Streptomyces coelicolor rpsS – Small ribosomal subunit protein uS19

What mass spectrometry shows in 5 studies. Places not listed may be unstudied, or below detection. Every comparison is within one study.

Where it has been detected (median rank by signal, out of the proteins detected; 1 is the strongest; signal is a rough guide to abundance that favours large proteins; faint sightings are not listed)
- cultured cells; #280 of 1900 (4 studies, 160 to 1200)

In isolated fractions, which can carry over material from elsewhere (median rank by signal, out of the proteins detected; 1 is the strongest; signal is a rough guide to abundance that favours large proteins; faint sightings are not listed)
- cultured cells, 70S ribosome fraction; #30 of 390 (1 study)

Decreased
- mycelium of Streptomyces coelicolor M1152 from batch fermentations; 65 h vs 33 h after inoculation (after vs before phosphate depletion): 1.5× (n=3)